## Arabidopsis thaliana MAP70.4 – Microtubule-associated protein 70-4

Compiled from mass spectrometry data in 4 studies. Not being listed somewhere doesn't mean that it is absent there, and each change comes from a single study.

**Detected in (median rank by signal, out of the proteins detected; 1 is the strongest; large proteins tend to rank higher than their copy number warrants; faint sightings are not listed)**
seedling [rank 2500 of 5800 (3 studies, 2400 to 3100)]
whole plant [rank 3900 of 10000 (1 study)]

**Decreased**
150 mM NaCl for 2 days vs untreated, in Col-0 [seedlings of Arabidopsis thaliana Col-0]: 2.4-fold (n=3)